PARP1 Poly [ADP-ribose] polymerase 1, Homo sapiens (entries 1 to 266 of 1334)

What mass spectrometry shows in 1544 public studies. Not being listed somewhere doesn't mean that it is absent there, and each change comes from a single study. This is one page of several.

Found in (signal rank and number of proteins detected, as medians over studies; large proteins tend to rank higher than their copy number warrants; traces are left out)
- NCI-H660 cells | no. 6 of 9500 (1 study)
- 293T cells (Homo sapiens with Severe acute respiratory syndrome coronavirus 2) | no. 11 of 7600 (1 study)
- OCI-Ly1 cells | no. 13 of 7900 (1 study)
- NCI-H929 cells | no. 14 of 8500 (1 study)
- NALM-6 cells | no. 14 of 8100 (1 study)
- D283 Med cells | no. 18 of 9600 (1 study)
- LNCaP-abl cells | no. 8 of 1900 (1 study)
- prostate tumor orthograft (Homo sapiens with Mus musculus) | no. 11 of 3000 (1 study)
- RC-K8 cells | no. 18 of 7800 (1 study)
- Flp-In T-REx 293 cells | no. 19 of 8300 (1 study)
- JJN-3 cells | no. 20 of 8400 (1 study)
- 293T cells | no. 16 of 5400 (2 studies, 9 to 23)
- KMS-34 cells | no. 15 of 4700 (1 study)
- stem cell-derived cerebral organoids | no. 22 of 5600 (1 study)
- Huh7 cells (Homo sapiens with SARS coronavirus) | no. 26 of 6500 (1 study)
- THP-1 macrophages (Homo sapiens with Vaccinia virus) | no. 31 of 7200 (1 study)
- cervical squamous cell carcinoma cells | no. 30 of 6300 (1 study)
- iPSC-derived neuronal cells | no. 33 of 7600 (1 study)
- giant cell tumor of bone cells | no. 32 of 7000 (1 study)
- KYSE-270 cells | no. 35 of 8300 (1 study)
- osteosarcoma cells | no. 33 of 7100 (1 study)
- MEL202 R625G-DEG cells | no. 35 of 7900 (1 study)
- iPSC-derived neural cells | no. 36 of 8300 (1 study)
- HEK293 Flp-In cells | no. 37 of 8400 (1 study)
- NT2-D1 cells | no. 29 of 4800 (1 study)
- Expi293F cells | no. 25 of 3400 (1 study)
- embryoid bodies | no. 37 of 7200 (1 study)
- T2 cells | no. 30 of 4700 (1 study)
- SK-N-BE(2) cells (Homo sapiens with Human alphaherpesvirus 3) | no. 34 of 5600 (1 study)
- TEX cells | no. 40 of 6800 (1 study)
- KG-1 cells | no. 39 of 6000 (1 study)
- naive pluripotent stem cells | no. 34 of 4300 (1 study)
- SCC13 cells | no. 35 of 4400 (1 study)
- ventricular zone | no. 27 of 2600 (1 study)
- embryonic stem cells | no. 46 of 7100 (6 studies, 15 to 120)
- RS4;11 cells | no. 42 of 5800 (1 study)
- ovarian clear cell carcinoma cells | no. 44 of 6100 (1 study)
- SNU-C5 cells (Homo sapiens with Escherichia coli) | no. 55 of 9100 (1 study)
- RPMI-8226 cells | no. 41 of 4900 (3 studies, 14 to 110)
- SNU-C5 cells | no. 55 of 8000 (1 study)
- Flp-In 293 cells | no. 56 of 7700 (1 study)
- 1BR3-hTERT cells | no. 56 of 7400 (1 study)
- CD34+ hematopoietic stem/progenitor cells | no. 55 of 7000 (1 study)
- CD4+CCR6+ T cells | no. 47 of 5000 (1 study)
- Ewing sarcoma xenograft tumors (Homo sapiens with Mus musculus) | no. 51 of 5600 (1 study)
- KM12L4a cells | no. 52 of 5600 (1 study)
- Huh7 cells (Homo sapiens with MERS coronavirus) | no. 59 of 6900 (1 study)
- K029A cells | no. 58 of 6600 (1 study)
- COR-L24 cells | no. 66 of 8500 (1 study)
- acute myeloid leukemia cells | no. 47 of 4300 (1 study)
- OCI-AML2 cells | no. 52 of 5200 (2 studies, 39 to 65)
- HEK293T cells | no. 51 of 4700 (50 studies, middle half 20 to 120)
- KM12 cells | no. 56 of 5500 (2 studies, 36 to 77)
- 451Lu cells | no. 49 of 4000 (1 study)
- MDA-MB-231-LM2 cells | no. 60 of 5600 (1 study)
- peripheral blood mononuclear cells | no. 62 of 5900 (5 studies, 37 to 690)
- iPS cells | no. 47 of 3400 (5 studies, 30 to 390)
- WaGa cells (Homo sapiens with Merkel cell polyomavirus) | no. 55 of 4200 (1 study)
- naive B cells | no. 49 of 3300 (2 studies, 32 to 66)
- trophectoderm-like cells | no. 80 of 8600 (1 study)
- U1 cells (Homo sapiens with Human immunodeficiency virus 1) | no. 71 of 6400 (1 study)
- Hep3B2.1-7 cells | no. 72 of 6600 (1 study)
- lymphoblastoid cells | no. 54 of 3600 (2 studies, 43 to 64)
- MCF7 and T47D cells | no. 78 of 7400 (1 study)
- NBL-S cells | no. 57 of 3900 (1 study)
- T-REx-293 cells | no. 79 of 7100 (2 studies, 23 to 140)
- KG-1a cells | no. 73 of 6000 (1 study)
- PNT1A cells | no. 69 of 5300 (1 study)
- GP2d cells | no. 75 of 6200 (1 study)
- KBM-7 cells | no. 83 of 7500 (1 study)
- peripheral blood leukocytes | no. 61 of 4100 (1 study)
- cancer cell lines | no. 80 of 6900 (2 studies, 57 to 100)
- fibroblasts (Homo sapiens with Human betaherpesvirus 5) | no. 80 of 6900 (1 study)
- TT cells | no. 88 of 8100 (1 study)
- SIG-M5 cells | no. 75 of 5800 (1 study)
- SeAx cells | no. 58 of 3500 (1 study)
- Huh7 cells (Homo sapiens with Severe acute respiratory syndrome coronavirus 2) | no. 76 of 5900 (2 studies, 27 to 130)
- HLE-B3 cells | no. 68 of 4600 (1 study)
- CHP-212 cells | no. 44 of 1900 (1 study)
- peripheral blood AML blasts | no. 75 of 5500 (1 study)
- low-grade serous ovarian cancer cells | no. 59 of 3400 (1 study)
- PLB-985 cells | no. 79 of 5900 (1 study)
- RD cells (Homo sapiens with Enterovirus A71) | no. 53 of 2600 (1 study)
- HK-2 cells (Homo sapiens with Severe acute respiratory syndrome coronavirus 2) | no. 69 of 4300 (1 study)
- C-28/I2 cells | no. 65 of 3800 (1 study)
- OPM-2 cells | no. 95 of 8100 (1 study)
- HL-60 cells | no. 72 of 4600 (6 studies, 29 to 420)
- SK-N-SH cells (Homo sapiens with Severe acute respiratory syndrome coronavirus 2) | no. 72 of 4600 (1 study)
- MKL-1 cells (Homo sapiens with Merkel cell polyomavirus) | no. 67 of 3900 (1 study)
- OMM2.3 cells | no. 63 of 3300 (1 study)
- HEK293 cells | no. 81 of 5400 (53 studies, middle half 39 to 130)
- NLF cells | no. 66 of 3600 (1 study)
- LM2 cells | no. 95 of 7400 (1 study)
- BPH1 cells | no. 44 of 1600 (1 study)
- NCI-H1568 cells | no. 94 of 7200 (1 study)
- 1321N1 cells | no. 120 of 11000 (1 study)
- RH36 cells | no. 73 of 4300 (1 study)
- medulloblastoma | no. 99 of 7700 (2 studies, 82 to 120)
- peripheral blood leukemia cells | no. 85 of 5600 (3 studies, 74 to 120)
- HaCaT cells (Homo sapiens with Human alphaherpesvirus 1) | no. 86 of 5800 (1 study)
- OCI-AML5 cells | no. 88 of 5900 (1 study)
- CD34+ bone marrow cells | no. 74 of 4100 (1 study)
- JeKo-1 cells | no. 88 of 5500 (1 study)
- LP-1 cells | no. 110 of 8100 (1 study)
- HEK293T cells (Homo sapiens with Human immunodeficiency virus 2) | no. 34 of 820 (1 study)
- Burkitt lymphoma tumor | no. 84 of 4900 (1 study)
- BT-549 cells | no. 94 of 5900 (4 studies, 28 to 450)
- B cells | no. 66 of 2900 (3 studies, 18 to 100)
- A549 cells (Homo sapiens with Simian adenovirus Y25 with Severe acute respiratory syndrome coronavirus 2) | no. 99 of 6400 (1 study)
- 2102Ep cells | no. 70 of 3200 (1 study)
- regulatory T cells | no. 69 of 3100 (1 study)
- SKM-1 cells | no. 97 of 6000 (1 study)
- LNCaP cells | no. 88 of 5000 (8 studies, middle half 43 to 180)
- SW480 and SW620 cells | no. 76 of 3700 (1 study)
- iPSC-derived podocytes | no. 74 of 3400 (1 study)
- AC16 cells (Homo sapiens with Severe acute respiratory syndrome coronavirus 2) | no. 84 of 4400 (1 study)
- U937 cells | no. 94 of 5400 (6 studies, 28 to 380)
- induced pluripotent stem cells | no. 110 of 7000 (20 studies, middle half 77 to 160)
- CHME3 cells | no. 79 of 3800 (1 study)
- mammary xenograft tumor (Homo sapiens with Mus musculus) | no. 120 of 8100 (1 study)
- HEK293T cells (Homo sapiens with Human immunodeficiency virus 1) | no. 37 of 800 (1 study)
- ME-1 cells | no. 100 of 5800 (1 study)
- PC-3 and PC-3M cells | no. 68 of 2600 (1 study)
- MDA-MB-468 cells | no. 100 of 5600 (5 studies, 88 to 220)
- medulloblastoma tumor | no. 120 of 8300 (1 study)
- proximal tubular epithelial cells | no. 110 of 6400 (1 study)
- memory T cells | no. 100 of 5500 (1 study)
- UPMD2 cells | no. 78 of 3200 (1 study)
- A549-ACE2 cells | no. 110 of 5700 (3 studies, 43 to 670)
- thymus | no. 78 of 3100 (1 study)
- SK-N-BE(2) cells | no. 120 of 6600 (2 studies, 33 to 200)
- cultured cancer cells | no. 130 of 8300 (1 study)
- MD55A3 cells | no. 130 of 7700 (1 study)
- iPSC-derived retinal pigment epithelium | no. 130 of 7600 (1 study)
- iPSC-derived cardiac cells | no. 120 of 6800 (1 study)
- SET-2 cells | no. 110 of 5900 (1 study)
- conventional CD4+ T cells | no. 81 of 3000 (1 study)
- Merkel cell carcinoma xenograft tumor (Homo sapiens with Mus musculus) | no. 150 of 11000 (1 study)
- CD3+ T cells | no. 83 of 3100 (1 study)
- LNCaP AI cells | no. 120 of 6700 (1 study)
- ERα-CALUX cells | no. 100 of 4700 (1 study)
- MM.1S cells | no. 110 of 5600 (8 studies, middle half 63 to 130)
- SEM cells | no. 140 of 8100 (1 study)
- WM-266-4 cells | no. 75 of 2500 (1 study)
- KCNR cells | no. 140 of 8700 (1 study)
- UT-7 cells | no. 120 of 5900 (1 study)
- 92-1 cells | no. 84 of 2900 (1 study)
- SU.86.86 cells | no. 140 of 7900 (1 study)
- naive T cells | no. 120 of 5400 (1 study)
- PeTa cells | no. 96 of 3700 (1 study)
- SF188 cells | no. 84 of 2800 (1 study)
- C1R cells | no. 76 of 2200 (1 study)
- mesangial cells | no. 130 of 6800 (1 study)
- PC-3 cells | no. 120 of 5800 (10 studies, middle half 100 to 270)
- OV231 cells | no. 140 of 7200 (1 study)
- THP-1 cells | no. 110 of 4400 (20 studies, middle half 59 to 220)
- AML blasts | no. 120 of 5800 (2 studies, 93 to 160)
- SD-1 cells | no. 120 of 5700 (1 study)
- OCI-AML3 cells | no. 110 of 4300 (3 studies, 78 to 450)
- ML-2 cells | no. 120 of 5800 (1 study)
- Mono-Mac-6 cells | no. 130 of 6000 (1 study)
- iPSC-derived cardioids | no. 110 of 4600 (1 study)
- HMy2.C1R cells | no. 150 of 7700 (1 study)
- neural progenitor cells | no. 130 of 5700 (5 studies, 120 to 200)
- SU-DIPGXIII cells | no. 85 of 2600 (1 study)
- LOUCY cells | no. 100 of 3600 (1 study)
- MM6 cells | no. 130 of 5900 (1 study)
- neuroblastoma cells | no. 87 of 2700 (2 studies, 29 to 140)
- Caco-2 cells (Homo sapiens with Severe acute respiratory syndrome coronavirus 2) | no. 120 of 5100 (4 studies, 84 to 380)
- cortical plate | no. 88 of 2600 (1 study)
- telencephalic organoids | no. 130 of 5900 (1 study)
- PSN1 cells | no. 170 of 8900 (1 study)
- SH-SY5Y cells | no. 150 of 7100 (16 studies, middle half 43 to 270)
- pluripotent stem cell-derived neurons | no. 110 of 4100 (1 study)
- A549-ACE2 cells (Homo sapiens with Severe acute respiratory syndrome coronavirus 2) | no. 130 of 5700 (3 studies, 51 to 660)
- SK-MEL-28 cells | no. 150 of 7000 (2 studies, 130 to 170)
- induced regulatory T cells | no. 110 of 3500 (1 study)
- low-grade serous ovarian carcinoma cell lines | no. 130 of 5500 (1 study)
- MDA-MB-435 cells | no. 81 of 2000 (1 study)
- bone marrow plasma cells | no. 130 of 4900 (2 studies, 32 to 220)
- EOL-1 cells | no. 140 of 5900 (1 study)
- THP-1 macrophages | no. 120 of 4000 (10 studies, middle half 66 to 450)
- gastric cancer cell lines | no. 160 of 7500 (1 study)
- cortical organoids | no. 130 of 4800 (5 studies, 36 to 190)
- diffuse intrinsic pontine glioma cells | no. 95 of 2600 (1 study)
- neural stem cell spheroids | no. 96 of 2600 (1 study)
- UPMM3 cells | no. 110 of 3200 (1 study)
- A549-hACE2 cells | no. 150 of 6700 (1 study)
- A549-hACE2 cells (Homo sapiens with Severe acute respiratory syndrome coronavirus 2) | no. 160 of 6700 (1 study)
- HFFF-TERT fibroblasts | no. 160 of 6900 (2 studies, 100 to 210)
- T-ALL cells | no. 130 of 4800 (2 studies, 25 to 240)
- H9 embryonic stem cells | no. 130 of 4600 (1 study)
- pleura | no. 140 of 5500 (1 study)
- A673 cells | no. 150 of 5900 (2 studies, 59 to 240)
- Kasumi-1 cells | no. 130 of 4500 (3 studies, 110 to 240)
- WM239A cells | no. 160 of 7200 (1 study)
- 22Rv1 cells | no. 140 of 5100 (9 studies, middle half 41 to 220)
- MOLT-4 cells | no. 150 of 5600 (2 studies)
- chronic lymphocytic leukemia cells | no. 120 of 3800 (3 studies, 56 to 160)
- HFFF-TERT fibroblasts (Homo sapiens with Vaccinia virus) | no. 170 of 6900 (2 studies, 110 to 230)
- RKO cells | no. 140 of 5200 (9 studies, middle half 130 to 170)
- LS1034 cells | no. 180 of 7900 (1 study)
- neural stem cells | no. 180 of 8400 (2 studies, 160 to 210)
- tumor | no. 160 of 6200 (1 study)
- SNU-423 cells | no. 160 of 6600 (1 study)
- NT2 cells | no. 160 of 6100 (2 studies, 100 to 220)
- HD-MB03 cells | no. 130 of 4300 (2 studies, 110 to 160)
- activated CD4+ T cells | no. 120 of 3400 (1 study)
- SW480 cells | no. 160 of 6500 (9 studies, middle half 130 to 370)
- SKOV3-IP1 cells | no. 160 of 6300 (1 study)
- OKF6/TERT1 cells | no. 130 of 4100 (1 study)
- T24 cells | no. 160 of 5700 (3 studies, 58 to 740)
- Ewing sarcoma cells | no. 180 of 7300 (1 study)
- Huh7 xenograft tumor (Homo sapiens with Mus musculus) | no. 140 of 4400 (1 study)
- HUVEC-CS cells | no. 170 of 5900 (1 study)
- prostate cancer cells | no. 150 of 4500 (4 studies, 94 to 390)
- 1411H cells | no. 99 of 2100 (1 study)
- MAST109 cells | no. 200 of 8700 (1 study)
- LM3 cells | no. 160 of 5300 (1 study)
- A549 cells (Homo sapiens with Human adenovirus C serotype 5) | no. 160 of 5600 (1 study)
- LUHMES cells | no. 150 of 4700 (2 studies, 81 to 220)
- HBLAK cells | no. 110 of 2400 (1 study)
- pluripotent stem cells | no. 170 of 5600 (1 study)
- HCT116 cells | no. 160 of 5100 (34 studies, middle half 120 to 340)
- renal proximal tubular epithelial cells (Homo sapiens with BK polyomavirus) | no. 190 of 7500 (1 study)
- cerebral organoids | no. 170 of 5400 (9 studies, middle half 86 to 330)
- NB1 cells | no. 210 of 8300 (2 studies, 93 to 320)
- Patu-T cells | no. 120 of 2800 (1 study)
- MOLT-16 cells | no. 130 of 3400 (1 study)
- H4 cells | no. 170 of 5100 (1 study)
- HCC38 cells | no. 72 of 960 (1 study)
- THP-1 cells (Homo sapiens with Semliki Forest virus) | no. 160 of 4900 (1 study)
- AML cells | no. 180 of 5800 (4 studies, 67 to 890)
- BxPC-3 cells | no. 140 of 3300 (3 studies, 130 to 220)
- TIG-3 cells | no. 190 of 6700 (1 study)
- iPSC-derived cardiomyocyte differentiation culture | no. 160 of 4400 (1 study)
- U2OS cells | no. 160 of 4800 (20 studies, middle half 100 to 330)
- MelJuSo cells | no. 170 of 5000 (2 studies, 110 to 220)
- renal proximal tubular epithelial cells | no. 200 of 7500 (1 study)
- iPSC-derived astrocytes (Homo sapiens with JC polyomavirus) | no. 210 of 7600 (1 study)
- QBI-293 cells | no. 200 of 7000 (1 study)
- BE(2)-C cells | no. 180 of 5400 (2 studies, 170 to 180)
- OCI cells | no. 130 of 2900 (1 study)
- glioblastoma stem cells | no. 130 of 2900 (2 studies, 120 to 140)
- HEL92.1.7 cells | no. 180 of 5800 (1 study)
- iPSC-derived midbrain progenitor cells | no. 200 of 6700 (1 study)
- nasal mucosa | no. 150 of 4000 (1 study)
- GSC456 glioblastoma stem cells | no. 200 of 7000 (1 study)
- skin-derived mast cells | no. 160 of 4100 (1 study)
- spleen | no. 140 of 3200 (1 study)
- HSB-2 cells | no. 140 of 3300 (1 study)
- ACH-3P cells | no. 130 of 2600 (1 study)
- CD4+ T cells | no. 180 of 5200 (4 studies, 110 to 320)
- Ramos cells | no. 170 of 4500 (5 studies, 72 to 350)
- P12-ICHIKAWA cells | no. 140 of 3300 (1 study)
- HEK293T cells (Homo sapiens with Severe acute respiratory syndrome coronavirus 2) | no. 180 of 5200 (1 study)
- A1847 cells | no. 170 of 4400 (1 study)
- H441 cells | no. 220 of 7600 (3 studies, 220 to 370)
- fibroblasts (Homo sapiens with human cytomegalovirus) | no. 210 of 6600 (1 study)
- astrocytes (Homo sapiens with Human immunodeficiency virus 1 with Severe acute respiratory syndrome coronavirus 2) | no. 190 of 5600 (1 study)
- tumor pericytes | no. 200 of 5600 (1 study)
- HAP1 cells | no. 220 of 7000 (12 studies, middle half 35 to 290)
- mobilized peripheral blood CD34+ cells | no. 240 of 8300 (1 study)
- ChiPS4 cells | no. 170 of 3900 (1 study)
- PL-21 cells | no. 200 of 5700 (1 study)
- SUM159PT cells | no. 200 of 5600 (6 studies, 84 to 570)